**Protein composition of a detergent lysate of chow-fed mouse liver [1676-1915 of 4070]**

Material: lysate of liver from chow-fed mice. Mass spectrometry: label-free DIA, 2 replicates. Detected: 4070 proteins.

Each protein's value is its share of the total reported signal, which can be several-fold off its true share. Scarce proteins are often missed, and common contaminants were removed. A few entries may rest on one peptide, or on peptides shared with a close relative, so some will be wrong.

{"Gene": "Nmi", "Protein name": "N-myc-interactor", "Amount (ppm)": 28, "Found in": "2/2"}
{"Gene": "Gmppa", "Protein name": "Mannose-1-phosphate guanylyltransferase regulatory subunit alpha", "Amount (ppm)": 28, "Found in": "2/2"}
{"Gene": "Fads1", "Protein name": "Acyl-CoA (8-3)-desaturase", "Amount (ppm)": 28, "Found in": "2/2"}
{"Gene": "Gns", "Protein name": "N-acetylglucosamine-6-sulfatase", "Amount (ppm)": 28, "Found in": "2/2"}
{"Gene": "Hexa", "Protein name": "Beta-hexosaminidase subunit alpha", "Amount (ppm)": 28, "Found in": "2/2"}
{"Gene": "Sirt2", "Protein name": "NAD-dependent protein deacetylase sirtuin-2", "Amount (ppm)": 28, "Found in": "2/2"}
{"Gene": "Fubp1", "Protein name": "Far upstream element-binding protein 1", "Amount (ppm)": 28, "Found in": "2/2"}
{"Gene": "Mpi", "Protein name": "Mannose-6-phosphate isomerase", "Amount (ppm)": 27, "Found in": "2/2"}
{"Gene": "Cmas", "Protein name": "N-acylneuraminate cytidylyltransferase", "Amount (ppm)": 27, "Found in": "2/2"}
{"Gene": "Tfpi2", "Protein name": "Tissue factor pathway inhibitor 2", "Amount (ppm)": 27, "Found in": "2/2"}
{"Gene": "Tmem19", "Protein name": "Transmembrane protein 19", "Amount (ppm)": 27, "Found in": "2/2"}
{"Gene": "Aldoc", "Protein name": "Fructose-bisphosphate aldolase C", "Amount (ppm)": 27, "Found in": "2/2"}
{"Gene": "S100a11", "Protein name": "Protein S100-A11", "Amount (ppm)": 27, "Found in": "2/2"}
{"Gene": "Acot1", "Protein name": "Acyl-coenzyme A thioesterase 1", "Amount (ppm)": 27, "Found in": "2/2"}
{"Gene": "Scarb2", "Protein name": "Lysosome membrane protein 2", "Amount (ppm)": 27, "Found in": "2/2"}
{"Gene": "Mrpl39", "Protein name": "Large ribosomal subunit protein mL39", "Amount (ppm)": 27, "Found in": "2/2"}
{"Gene": "Pla2g15", "Protein name": "Lysosomal phospholipase A and acyltransferase", "Amount (ppm)": 27, "Found in": "2/2"}
{"Gene": "Dync1i2", "Protein name": "Cytoplasmic dynein 1 intermediate chain 2", "Amount (ppm)": 27, "Found in": "2/2"}
{"Gene": "Ugt3a1", "Protein name": "UDP-glucuronosyltransferase 3A1", "Amount (ppm)": 27, "Found in": "2/2"}
{"Gene": "Eif2a", "Protein name": "Eukaryotic translation initiation factor 2A", "Amount (ppm)": 27, "Found in": "2/2"}
{"Gene": "Apom", "Protein name": "Apolipoprotein M", "Amount (ppm)": 27, "Found in": "2/2"}
{"Gene": "Dap3", "Protein name": "Small ribosomal subunit protein mS29", "Amount (ppm)": 27, "Found in": "2/2"}
{"Gene": "Atad3", "Protein name": "", "Amount (ppm)": 27, "Found in": "2/2"}
{"Gene": "Pgm3", "Protein name": "Phosphoacetylglucosamine mutase", "Amount (ppm)": 27, "Found in": "2/2"}
{"Gene": "Galk2", "Protein name": "N-acetylgalactosamine kinase", "Amount (ppm)": 27, "Found in": "2/2"}
{"Gene": "Rpl32", "Protein name": "Large ribosomal subunit protein eL32", "Amount (ppm)": 27, "Found in": "2/2"}
{"Gene": "Coa6", "Protein name": "Cytochrome c oxidase assembly factor 6 homolog", "Amount (ppm)": 27, "Found in": "2/2"}
{"Gene": "Mesd", "Protein name": "LRP chaperone MESD", "Amount (ppm)": 27, "Found in": "2/2"}
{"Gene": "Purb", "Protein name": "Transcriptional regulator protein Pur-beta", "Amount (ppm)": 27, "Found in": "2/2"}
{"Gene": "Fn1", "Protein name": "Fibronectin", "Amount (ppm)": 27, "Found in": "2/2"}
{"Gene": "Apoa5", "Protein name": "Apolipoprotein A-V", "Amount (ppm)": 27, "Found in": "2/2"}
{"Gene": "Map2k2", "Protein name": "Dual specificity mitogen-activated protein kinase kinase 2", "Amount (ppm)": 26, "Found in": "2/2"}
{"Gene": "M6pr", "Protein name": "Cation-dependent mannose-6-phosphate receptor", "Amount (ppm)": 26, "Found in": "2/2"}
{"Gene": "Uba2", "Protein name": "SUMO-activating enzyme subunit 2", "Amount (ppm)": 26, "Found in": "2/2"}
{"Gene": "Epb41", "Protein name": "Protein 4.1", "Amount (ppm)": 26, "Found in": "2/2"}
{"Gene": "Ppp1ca", "Protein name": "Serine/threonine-protein phosphatase PP1-alpha catalytic subunit", "Amount (ppm)": 26, "Found in": "2/2"}
{"Gene": "Pafah2", "Protein name": "Platelet-activating factor acetylhydrolase 2, cytoplasmic", "Amount (ppm)": 26, "Found in": "2/2"}
{"Gene": "Pcmtd1", "Protein name": "Protein-L-isoaspartate O-methyltransferase domain-containing protein 1", "Amount (ppm)": 26, "Found in": "2/2"}
{"Gene": "Nap1l4", "Protein name": "Nucleosome assembly protein 1-like 4", "Amount (ppm)": 26, "Found in": "2/2"}
{"Gene": "Psmf1", "Protein name": "Proteasome inhibitor PI31 subunit", "Amount (ppm)": 26, "Found in": "2/2"}
{"Gene": "Bag6", "Protein name": "Large proline-rich protein BAG6", "Amount (ppm)": 26, "Found in": "2/2"}
{"Gene": "Rab21", "Protein name": "Ras-related protein Rab-21", "Amount (ppm)": 26, "Found in": "2/2"}
{"Gene": "Zc3hav1", "Protein name": "Zinc finger CCCH-type antiviral protein 1", "Amount (ppm)": 26, "Found in": "2/2"}
{"Gene": "Ppp5c", "Protein name": "Serine/threonine-protein phosphatase 5", "Amount (ppm)": 26, "Found in": "2/2"}
{"Gene": "Dnajc7", "Protein name": "DnaJ homolog subfamily C member 7", "Amount (ppm)": 26, "Found in": "2/2"}
{"Gene": "Ampd2", "Protein name": "AMP deaminase 2", "Amount (ppm)": 26, "Found in": "2/2"}
{"Gene": "Parva", "Protein name": "Alpha-parvin", "Amount (ppm)": 26, "Found in": "2/2"}
{"Gene": "Gnpda1", "Protein name": "Glucosamine-6-phosphate deaminase 1", "Amount (ppm)": 26, "Found in": "1/2"}
{"Gene": "Tstd3", "Protein name": "Thiosulfate sulfurtransferase/rhodanese-like domain-containing protein 3", "Amount (ppm)": 26, "Found in": "2/2"}
{"Gene": "Cast", "Protein name": "Calpastatin", "Amount (ppm)": 26, "Found in": "2/2"}
{"Gene": "Pals2", "Protein name": "Protein PALS2", "Amount (ppm)": 26, "Found in": "2/2"}
{"Gene": "Grb7", "Protein name": "Growth factor receptor-bound protein 7", "Amount (ppm)": 26, "Found in": "2/2"}
{"Gene": "Fam162a", "Protein name": "Protein FAM162A", "Amount (ppm)": 26, "Found in": "2/2"}
{"Gene": "Rad23a", "Protein name": "UV excision repair protein RAD23 homolog A", "Amount (ppm)": 26, "Found in": "2/2"}
{"Gene": "Cyp4f14", "Protein name": "Leukotriene-B4 omega-hydroxylase 3", "Amount (ppm)": 26, "Found in": "2/2"}
{"Gene": "Mthfsl", "Protein name": "", "Amount (ppm)": 26, "Found in": "2/2"}
{"Gene": "Crip1", "Protein name": "Cysteine-rich protein 1", "Amount (ppm)": 26, "Found in": "2/2"}
{"Gene": "Sec23ip", "Protein name": "SEC23-interacting protein", "Amount (ppm)": 26, "Found in": "2/2"}
{"Gene": "Vapb", "Protein name": "Vesicle-associated membrane protein-associated protein B", "Amount (ppm)": 26, "Found in": "2/2"}
{"Gene": "Retreg3", "Protein name": "Reticulophagy regulator 3", "Amount (ppm)": 26, "Found in": "2/2"}
{"Gene": "G6pdx", "Protein name": "Glucose-6-phosphate 1-dehydrogenase X", "Amount (ppm)": 26, "Found in": "2/2"}
{"Gene": "Ctrb1", "Protein name": "Chymotrypsinogen B", "Amount (ppm)": 26, "Found in": "2/2"}
{"Gene": "Ecm1", "Protein name": "Extracellular matrix protein 1", "Amount (ppm)": 26, "Found in": "2/2"}
{"Gene": "Cab39l", "Protein name": "Calcium-binding protein 39-like", "Amount (ppm)": 26, "Found in": "2/2"}
{"Gene": "Nat8f1", "Protein name": "N-acetyltransferase 8F1", "Amount (ppm)": 26, "Found in": "2/2"}
{"Gene": "Cpn1", "Protein name": "Carboxypeptidase N catalytic chain", "Amount (ppm)": 25, "Found in": "2/2"}
{"Gene": "Vps4a", "Protein name": "Vacuolar protein sorting-associated protein 4A", "Amount (ppm)": 25, "Found in": "2/2"}
{"Gene": "Bdh2", "Protein name": "Dehydrogenase/reductase SDR family member 6", "Amount (ppm)": 25, "Found in": "2/2"}
{"Gene": "Tuba8", "Protein name": "Tubulin alpha-8 chain", "Amount (ppm)": 25, "Found in": "1/2"}
{"Gene": "Pdzk1", "Protein name": "Na(+)/H(+) exchange regulatory cofactor NHE-RF3", "Amount (ppm)": 25, "Found in": "2/2"}
{"Gene": "Cyp7b1", "Protein name": "Cytochrome P450 7B1", "Amount (ppm)": 25, "Found in": "2/2"}
{"Gene": "Drg2", "Protein name": "Developmentally-regulated GTP-binding protein 2", "Amount (ppm)": 25, "Found in": "2/2"}
{"Gene": "Ipo5", "Protein name": "Importin-5", "Amount (ppm)": 25, "Found in": "2/2"}
{"Gene": "Abcb11", "Protein name": "Bile salt export pump", "Amount (ppm)": 25, "Found in": "2/2"}
{"Gene": "Rtn3", "Protein name": "Reticulon-3", "Amount (ppm)": 25, "Found in": "2/2"}
{"Gene": "Palmd", "Protein name": "Palmdelphin", "Amount (ppm)": 25, "Found in": "2/2"}
{"Gene": "Fbxo6", "Protein name": "F-box only protein 6", "Amount (ppm)": 25, "Found in": "2/2"}
{"Gene": "Mal2", "Protein name": "Protein MAL2", "Amount (ppm)": 25, "Found in": "2/2"}
{"Gene": "Clpb", "Protein name": "Mitochondrial disaggregase", "Amount (ppm)": 25, "Found in": "2/2"}
{"Gene": "Trnt1", "Protein name": "CCA tRNA nucleotidyltransferase 1, mitochondrial", "Amount (ppm)": 25, "Found in": "2/2"}
{"Gene": "Tm9sf2", "Protein name": "Transmembrane 9 superfamily member 2", "Amount (ppm)": 25, "Found in": "2/2"}
{"Gene": "Tmlhe", "Protein name": "Trimethyllysine dioxygenase, mitochondrial", "Amount (ppm)": 25, "Found in": "2/2"}
{"Gene": "Ndufb5", "Protein name": "NADH dehydrogenase [ubiquinone] 1 beta subcomplex subunit 5, mitochondrial", "Amount (ppm)": 25, "Found in": "2/2"}
{"Gene": "Mrpl37", "Protein name": "Large ribosomal subunit protein mL37", "Amount (ppm)": 25, "Found in": "2/2"}
{"Gene": "Sirt5", "Protein name": "NAD-dependent protein deacylase sirtuin-5, mitochondrial", "Amount (ppm)": 25, "Found in": "2/2"}
{"Gene": "Lima1", "Protein name": "LIM domain and actin-binding protein 1", "Amount (ppm)": 25, "Found in": "2/2"}
{"Gene": "Cdk6", "Protein name": "Cyclin-dependent kinase 6", "Amount (ppm)": 25, "Found in": "2/2"}
{"Gene": "Sarnp", "Protein name": "SAP domain-containing ribonucleoprotein", "Amount (ppm)": 25, "Found in": "2/2"}
{"Gene": "Ndufv3", "Protein name": "NADH dehydrogenase [ubiquinone] flavoprotein 3, mitochondrial", "Amount (ppm)": 25, "Found in": "2/2"}
{"Gene": "Tsg101", "Protein name": "Tumor susceptibility gene 101 protein", "Amount (ppm)": 25, "Found in": "2/2"}
{"Gene": "Nsun2", "Protein name": "RNA cytosine C(5)-methyltransferase NSUN2", "Amount (ppm)": 25, "Found in": "2/2"}
{"Gene": "Sec16b", "Protein name": "Protein transport protein Sec16B", "Amount (ppm)": 25, "Found in": "2/2"}
{"Gene": "Rab6a", "Protein name": "Ras-related protein Rab-6A", "Amount (ppm)": 25, "Found in": "2/2"}
{"Gene": "Ruvbl1", "Protein name": "RuvB-like 1", "Amount (ppm)": 25, "Found in": "2/2"}
{"Gene": "G3bp2", "Protein name": "Ras GTPase-activating protein-binding protein 2", "Amount (ppm)": 25, "Found in": "2/2"}
{"Gene": "Man2b2", "Protein name": "Epididymis-specific alpha-mannosidase", "Amount (ppm)": 24, "Found in": "2/2"}
{"Gene": "Sbds", "Protein name": "Ribosome maturation protein SBDS", "Amount (ppm)": 24, "Found in": "2/2"}
{"Gene": "Pdxdc1", "Protein name": "Pyridoxal-dependent decarboxylase domain-containing protein 1", "Amount (ppm)": 24, "Found in": "2/2"}
{"Gene": "Eif2b3", "Protein name": "", "Amount (ppm)": 24, "Found in": "2/2"}
{"Gene": "Tmed2", "Protein name": "Transmembrane emp24 domain-containing protein 2", "Amount (ppm)": 24, "Found in": "2/2"}
{"Gene": "Gapvd1", "Protein name": "GTPase-activating protein and VPS9 domain-containing protein 1", "Amount (ppm)": 24, "Found in": "2/2"}
{"Gene": "Ube2v2", "Protein name": "Ubiquitin-conjugating enzyme E2 variant 2", "Amount (ppm)": 24, "Found in": "2/2"}
{"Gene": "Dmac2l", "Protein name": "ATP synthase subunit s, mitochondrial", "Amount (ppm)": 24, "Found in": "2/2"}
{"Gene": "Soat2", "Protein name": "Sterol O-acyltransferase 2", "Amount (ppm)": 24, "Found in": "2/2"}
{"Gene": "Epn1", "Protein name": "Epsin-1", "Amount (ppm)": 24, "Found in": "2/2"}
{"Gene": "Enpep", "Protein name": "Glutamyl aminopeptidase", "Amount (ppm)": 24, "Found in": "2/2"}
{"Gene": "Mrps18b", "Protein name": "Small ribosomal subunit protein mS40", "Amount (ppm)": 24, "Found in": "2/2"}
{"Gene": "Colgalt1", "Protein name": "Procollagen galactosyltransferase 1", "Amount (ppm)": 24, "Found in": "2/2"}
{"Gene": "Tpk1", "Protein name": "Thiamine pyrophosphokinase 1", "Amount (ppm)": 24, "Found in": "2/2"}
{"Gene": "Pygm", "Protein name": "Glycogen phosphorylase, muscle form", "Amount (ppm)": 24, "Found in": "2/2"}
{"Gene": "Ap3d1", "Protein name": "AP-3 complex subunit delta-1", "Amount (ppm)": 24, "Found in": "2/2"}
{"Gene": "Osbpl9", "Protein name": "Oxysterol-binding protein-related protein 9", "Amount (ppm)": 24, "Found in": "2/2"}
{"Gene": "Nudt16", "Protein name": "U8 snoRNA-decapping enzyme", "Amount (ppm)": 24, "Found in": "2/2"}
{"Gene": "Ptges2", "Protein name": "Prostaglandin E synthase 2", "Amount (ppm)": 24, "Found in": "2/2"}
{"Gene": "Scyl1", "Protein name": "N-terminal kinase-like protein", "Amount (ppm)": 24, "Found in": "2/2"}
{"Gene": "Dhrs3", "Protein name": "Short-chain dehydrogenase/reductase 3", "Amount (ppm)": 24, "Found in": "2/2"}
{"Gene": "C6", "Protein name": "Complement component C6", "Amount (ppm)": 24, "Found in": "2/2"}
{"Gene": "Ipo7", "Protein name": "Importin-7", "Amount (ppm)": 24, "Found in": "2/2"}
{"Gene": "Atp6v1g1", "Protein name": "V-type proton ATPase subunit G 1", "Amount (ppm)": 24, "Found in": "2/2"}
{"Gene": "Hectd3", "Protein name": "E3 ubiquitin-protein ligase HECTD3", "Amount (ppm)": 24, "Found in": "2/2"}
{"Gene": "Ubxn1", "Protein name": "UBX domain-containing protein 1", "Amount (ppm)": 24, "Found in": "2/2"}
{"Gene": "Serping1", "Protein name": "Plasma protease C1 inhibitor", "Amount (ppm)": 24, "Found in": "2/2"}
{"Gene": "Snap29", "Protein name": "Synaptosomal-associated protein 29", "Amount (ppm)": 24, "Found in": "2/2"}
{"Gene": "Abcf1", "Protein name": "ATP-binding cassette sub-family F member 1", "Amount (ppm)": 24, "Found in": "2/2"}
{"Gene": "Abraxas2", "Protein name": "BRISC complex subunit Abraxas 2", "Amount (ppm)": 24, "Found in": "2/2"}
{"Gene": "Tor1aip2", "Protein name": "", "Amount (ppm)": 24, "Found in": "2/2"}
{"Gene": "Cyp4f13", "Protein name": "", "Amount (ppm)": 23, "Found in": "2/2"}
{"Gene": "S100a9", "Protein name": "Protein S100-A9", "Amount (ppm)": 23, "Found in": "2/2"}
{"Gene": "Snap47", "Protein name": "Synaptosomal-associated protein 47", "Amount (ppm)": 23, "Found in": "2/2"}
{"Gene": "Pdcd5", "Protein name": "Programmed cell death protein 5", "Amount (ppm)": 23, "Found in": "2/2"}
{"Gene": "Pgrmc2", "Protein name": "Membrane-associated progesterone receptor component 2", "Amount (ppm)": 23, "Found in": "2/2"}
{"Gene": "Pik3ap1", "Protein name": "Phosphoinositide 3-kinase adapter protein 1", "Amount (ppm)": 23, "Found in": "2/2"}
{"Gene": "Sugt1", "Protein name": "Protein SGT1 homolog", "Amount (ppm)": 23, "Found in": "2/2"}
{"Gene": "Mrps31", "Protein name": "Small ribosomal subunit protein mS31", "Amount (ppm)": 23, "Found in": "2/2"}
{"Gene": "Hnrnpa1", "Protein name": "Heterogeneous nuclear ribonucleoprotein A1", "Amount (ppm)": 23, "Found in": "2/2"}
{"Gene": "Ldhb", "Protein name": "L-lactate dehydrogenase B chain", "Amount (ppm)": 23, "Found in": "2/2"}
{"Gene": "Ubr4", "Protein name": "E3 ubiquitin-protein ligase UBR4", "Amount (ppm)": 23, "Found in": "2/2"}
{"Gene": "Mapre1", "Protein name": "Microtubule-associated protein RP/EB family member 1", "Amount (ppm)": 23, "Found in": "2/2"}
{"Gene": "Pxn", "Protein name": "Paxillin", "Amount (ppm)": 23, "Found in": "2/2"}
{"Gene": "Sh3bgrl3", "Protein name": "SH3 domain-binding glutamic acid-rich-like protein 3", "Amount (ppm)": 23, "Found in": "2/2"}
{"Gene": "Rab8a", "Protein name": "Ras-related protein Rab-8A", "Amount (ppm)": 23, "Found in": "2/2"}
{"Gene": "Fbxo22", "Protein name": "F-box only protein 22", "Amount (ppm)": 23, "Found in": "2/2"}
{"Gene": "Ears2", "Protein name": "Nondiscriminating glutamyl-tRNA synthetase EARS2, mitochondrial", "Amount (ppm)": 23, "Found in": "2/2"}
{"Gene": "Mrpl17", "Protein name": "Large ribosomal subunit protein bL17m", "Amount (ppm)": 23, "Found in": "2/2"}
{"Gene": "Gpam", "Protein name": "Glycerol-3-phosphate acyltransferase 1, mitochondrial", "Amount (ppm)": 23, "Found in": "2/2"}
{"Gene": "Rfk", "Protein name": "Riboflavin kinase", "Amount (ppm)": 23, "Found in": "2/2"}
{"Gene": "Cdc42bpb", "Protein name": "Serine/threonine-protein kinase MRCK beta", "Amount (ppm)": 23, "Found in": "2/2"}
{"Gene": "Atp6v0c", "Protein name": "V-type proton ATPase 16 kDa proteolipid subunit c", "Amount (ppm)": 23, "Found in": "2/2"}
{"Gene": "Uap1", "Protein name": "UDP-N-acetylhexosamine pyrophosphorylase", "Amount (ppm)": 23, "Found in": "2/2"}
{"Gene": "Mrps9", "Protein name": "Small ribosomal subunit protein uS9m", "Amount (ppm)": 23, "Found in": "2/2"}
{"Gene": "Ptgr1", "Protein name": "Prostaglandin reductase 1", "Amount (ppm)": 23, "Found in": "2/2"}
{"Gene": "AW551984", "Protein name": "von Willebrand factor A domain-containing protein 5A", "Amount (ppm)": 23, "Found in": "2/2"}
{"Gene": "Fbln5", "Protein name": "Fibulin-5", "Amount (ppm)": 23, "Found in": "2/2"}
{"Gene": "Arhgef40", "Protein name": "Rho guanine nucleotide exchange factor 40", "Amount (ppm)": 23, "Found in": "1/2"}
{"Gene": "Parp9", "Protein name": "Protein mono-ADP-ribosyltransferase PARP9", "Amount (ppm)": 23, "Found in": "2/2"}
{"Gene": "Llgl2", "Protein name": "LLGL scribble cell polarity complex component 2", "Amount (ppm)": 23, "Found in": "2/2"}
{"Gene": "Vps36", "Protein name": "Vacuolar protein-sorting-associated protein 36", "Amount (ppm)": 23, "Found in": "2/2"}
{"Gene": "Tcea1", "Protein name": "Transcription elongation factor A protein 1", "Amount (ppm)": 23, "Found in": "2/2"}
{"Gene": "Prkaa2", "Protein name": "5'-AMP-activated protein kinase catalytic subunit alpha-2", "Amount (ppm)": 23, "Found in": "2/2"}
{"Gene": "Tmpo", "Protein name": "", "Amount (ppm)": 23, "Found in": "2/2"}
{"Gene": "Rab8b", "Protein name": "Ras-related protein Rab-8B", "Amount (ppm)": 23, "Found in": "2/2"}
{"Gene": "Chil4", "Protein name": "Chitinase-like protein 4", "Amount (ppm)": 22, "Found in": "2/2"}
{"Gene": "Tns1", "Protein name": "Tensin-1", "Amount (ppm)": 22, "Found in": "2/2"}
{"Gene": "Tmem256", "Protein name": "Transmembrane protein 256", "Amount (ppm)": 22, "Found in": "2/2"}
{"Gene": "Arfip1", "Protein name": "Arfaptin-1", "Amount (ppm)": 22, "Found in": "2/2"}
{"Gene": "C8a", "Protein name": "Complement component C8 alpha chain", "Amount (ppm)": 22, "Found in": "2/2"}
{"Gene": "Tor1a", "Protein name": "Torsin-1A", "Amount (ppm)": 22, "Found in": "2/2"}
{"Gene": "Bcl2l13", "Protein name": "Bcl-2-like protein 13", "Amount (ppm)": 22, "Found in": "2/2"}
{"Gene": "Ttll12", "Protein name": "Tubulin--tyrosine ligase-like protein 12", "Amount (ppm)": 22, "Found in": "2/2"}
{"Gene": "Mrps7", "Protein name": "Small ribosomal subunit protein uS7m", "Amount (ppm)": 22, "Found in": "2/2"}
{"Gene": "Mrps23", "Protein name": "Small ribosomal subunit protein mS23", "Amount (ppm)": 22, "Found in": "2/2"}
{"Gene": "Ppox", "Protein name": "Protoporphyrinogen oxidase", "Amount (ppm)": 22, "Found in": "2/2"}
{"Gene": "Cdk5rap2", "Protein name": "CDK5 regulatory subunit-associated protein 2", "Amount (ppm)": 22, "Found in": "2/2"}
{"Gene": "Srrm2", "Protein name": "Serine/arginine repetitive matrix protein 2", "Amount (ppm)": 22, "Found in": "2/2"}
{"Gene": "Epg5", "Protein name": "Ectopic P granules protein 5 homolog", "Amount (ppm)": 22, "Found in": "2/2"}
{"Gene": "Csrp3", "Protein name": "Cysteine and glycine-rich protein 3", "Amount (ppm)": 22, "Found in": "2/2"}
{"Gene": "Hgs", "Protein name": "Hepatocyte growth factor-regulated tyrosine kinase substrate", "Amount (ppm)": 22, "Found in": "2/2"}
{"Gene": "Snf8", "Protein name": "Vacuolar-sorting protein SNF8", "Amount (ppm)": 22, "Found in": "2/2"}
{"Gene": "Necap1", "Protein name": "Adaptin ear-binding coat-associated protein 1", "Amount (ppm)": 22, "Found in": "2/2"}
{"Gene": "Akr1c20", "Protein name": "", "Amount (ppm)": 22, "Found in": "2/2"}
{"Gene": "Arl6ip5", "Protein name": "PRA1 family protein 3", "Amount (ppm)": 22, "Found in": "2/2"}
{"Gene": "Snx4", "Protein name": "Sorting nexin-4", "Amount (ppm)": 22, "Found in": "2/2"}
{"Gene": "Apoc2", "Protein name": "Apolipoprotein C-II", "Amount (ppm)": 22, "Found in": "2/2"}
{"Gene": "C8g", "Protein name": "Complement component C8 gamma chain", "Amount (ppm)": 22, "Found in": "2/2"}
{"Gene": "2810459M11Rik", "Protein name": "", "Amount (ppm)": 22, "Found in": "2/2"}
{"Gene": "Hspg2", "Protein name": "Basement membrane-specific heparan sulfate proteoglycan core protein", "Amount (ppm)": 22, "Found in": "2/2"}
{"Gene": "Taok3", "Protein name": "Serine/threonine-protein kinase TAO3", "Amount (ppm)": 22, "Found in": "2/2"}
{"Gene": "Vamp8", "Protein name": "Vesicle-associated membrane protein 8", "Amount (ppm)": 22, "Found in": "2/2"}
{"Gene": "Ptpmt1", "Protein name": "Phosphatidylglycerophosphatase and protein-tyrosine phosphatase 1", "Amount (ppm)": 22, "Found in": "2/2"}
{"Gene": "Sgpl1", "Protein name": "Sphingosine-1-phosphate lyase 1", "Amount (ppm)": 22, "Found in": "2/2"}
{"Gene": "Ist1", "Protein name": "IST1 homolog", "Amount (ppm)": 22, "Found in": "2/2"}
{"Gene": "Pygb", "Protein name": "Glycogen phosphorylase, brain form", "Amount (ppm)": 22, "Found in": "2/2"}
{"Gene": "Dtx3l", "Protein name": "E3 ubiquitin-protein ligase DTX3L", "Amount (ppm)": 22, "Found in": "2/2"}
{"Gene": "Fn3krp", "Protein name": "Ketosamine-3-kinase", "Amount (ppm)": 22, "Found in": "2/2"}
{"Gene": "Rabif", "Protein name": "Guanine nucleotide exchange factor MSS4", "Amount (ppm)": 22, "Found in": "2/2"}
{"Gene": "Bax", "Protein name": "Apoptosis regulator BAX", "Amount (ppm)": 22, "Found in": "2/2"}
{"Gene": "Pithd1", "Protein name": "PITH domain-containing protein 1", "Amount (ppm)": 22, "Found in": "2/2"}
{"Gene": "Cul2", "Protein name": "Cullin-2", "Amount (ppm)": 22, "Found in": "2/2"}
{"Gene": "Mtif2", "Protein name": "Translation initiation factor IF-2, mitochondrial", "Amount (ppm)": 22, "Found in": "2/2"}
{"Gene": "Pard3", "Protein name": "Partitioning defective 3 homolog", "Amount (ppm)": 22, "Found in": "2/2"}
{"Gene": "Arl3", "Protein name": "ADP-ribosylation factor-like protein 3", "Amount (ppm)": 22, "Found in": "2/2"}
{"Gene": "Atg4b", "Protein name": "Cysteine protease ATG4B", "Amount (ppm)": 22, "Found in": "2/2"}
{"Gene": "Rps27", "Protein name": "Small ribosomal subunit protein eS27", "Amount (ppm)": 22, "Found in": "2/2"}
{"Gene": "Cfap298", "Protein name": "Cilia- and flagella-associated protein 298", "Amount (ppm)": 22, "Found in": "2/2"}
{"Gene": "Acmsd", "Protein name": "2-amino-3-carboxymuconate-6-semialdehyde decarboxylase", "Amount (ppm)": 22, "Found in": "2/2"}
{"Gene": "Ythdf2", "Protein name": "YTH domain-containing family protein 2", "Amount (ppm)": 22, "Found in": "2/2"}
{"Gene": "Wasf2", "Protein name": "Actin-binding protein WASF2", "Amount (ppm)": 22, "Found in": "2/2"}
{"Gene": "Ppp1cb", "Protein name": "Serine/threonine-protein phosphatase PP1-beta catalytic subunit", "Amount (ppm)": 21, "Found in": "2/2"}
{"Gene": "Srp19", "Protein name": "Signal recognition particle 19 kDa protein", "Amount (ppm)": 21, "Found in": "2/2"}
{"Gene": "Sfpq", "Protein name": "Splicing factor, proline- and glutamine-rich", "Amount (ppm)": 21, "Found in": "2/2"}
{"Gene": "Orm1", "Protein name": "Alpha-1-acid glycoprotein 1", "Amount (ppm)": 21, "Found in": "2/2"}
{"Gene": "Ssb", "Protein name": "Lupus La protein homolog", "Amount (ppm)": 21, "Found in": "2/2"}
{"Gene": "Otulin", "Protein name": "Ubiquitin thioesterase otulin", "Amount (ppm)": 21, "Found in": "2/2"}
{"Gene": "Lyplal1", "Protein name": "Lysophospholipase-like protein 1", "Amount (ppm)": 21, "Found in": "2/2"}
{"Gene": "Casp8", "Protein name": "Caspase-8", "Amount (ppm)": 21, "Found in": "2/2"}
{"Gene": "Mapk3", "Protein name": "Mitogen-activated protein kinase 3", "Amount (ppm)": 21, "Found in": "2/2"}
{"Gene": "Thtpa", "Protein name": "Thiamine-triphosphatase", "Amount (ppm)": 21, "Found in": "2/2"}
{"Gene": "Acsl4", "Protein name": "Long-chain-fatty-acid--CoA ligase 4", "Amount (ppm)": 21, "Found in": "2/2"}
{"Gene": "Irf3", "Protein name": "Interferon regulatory factor 3", "Amount (ppm)": 21, "Found in": "2/2"}
{"Gene": "Nolc1", "Protein name": "Nucleolar and coiled-body phosphoprotein 1", "Amount (ppm)": 21, "Found in": "2/2"}
{"Gene": "Cd47", "Protein name": "Leukocyte surface antigen CD47", "Amount (ppm)": 21, "Found in": "2/2"}
{"Gene": "Fam25c", "Protein name": "", "Amount (ppm)": 21, "Found in": "2/2"}
{"Gene": "Itgb1", "Protein name": "Integrin beta-1", "Amount (ppm)": 21, "Found in": "2/2"}
{"Gene": "Usp15", "Protein name": "Ubiquitin carboxyl-terminal hydrolase 15", "Amount (ppm)": 21, "Found in": "2/2"}
{"Gene": "Sec16a", "Protein name": "Protein transport protein Sec16A", "Amount (ppm)": 21, "Found in": "2/2"}
{"Gene": "Isg15", "Protein name": "Ubiquitin-like protein ISG15", "Amount (ppm)": 21, "Found in": "2/2"}
{"Gene": "Coq5", "Protein name": "2-methoxy-6-polyprenyl-1,4-benzoquinol methylase, mitochondrial", "Amount (ppm)": 21, "Found in": "2/2"}
{"Gene": "Tpr", "Protein name": "Nucleoprotein TPR", "Amount (ppm)": 21, "Found in": "2/2"}
{"Gene": "Nudt14", "Protein name": "Uridine diphosphate glucose pyrophosphatase NUDT14", "Amount (ppm)": 21, "Found in": "2/2"}
{"Gene": "Dync1li1", "Protein name": "Cytoplasmic dynein 1 light intermediate chain 1", "Amount (ppm)": 21, "Found in": "2/2"}
{"Gene": "Mrpl55", "Protein name": "Large ribosomal subunit protein mL55", "Amount (ppm)": 21, "Found in": "2/2"}
{"Gene": "Hmgn5", "Protein name": "High mobility group nucleosome-binding domain-containing protein 5", "Amount (ppm)": 21, "Found in": "2/2"}
{"Gene": "Mrps28", "Protein name": "Small ribosomal subunit protein bS1m", "Amount (ppm)": 21, "Found in": "2/2"}
{"Gene": "Eif2b4", "Protein name": "Translation initiation factor eIF2B subunit delta", "Amount (ppm)": 21, "Found in": "2/2"}
{"Gene": "Ociad2", "Protein name": "OCIA domain-containing protein 2", "Amount (ppm)": 21, "Found in": "2/2"}
{"Gene": "Pemt", "Protein name": "Phosphatidylethanolamine N-methyltransferase", "Amount (ppm)": 21, "Found in": "2/2"}
{"Gene": "Septin11", "Protein name": "Septin-11", "Amount (ppm)": 21, "Found in": "2/2"}
{"Gene": "Kif5b", "Protein name": "Kinesin-1 heavy chain", "Amount (ppm)": 21, "Found in": "2/2"}
{"Gene": "Ndufaf7", "Protein name": "Protein arginine methyltransferase NDUFAF7, mitochondrial", "Amount (ppm)": 21, "Found in": "2/2"}
{"Gene": "Hnrnph2", "Protein name": "Heterogeneous nuclear ribonucleoprotein H2", "Amount (ppm)": 21, "Found in": "2/2"}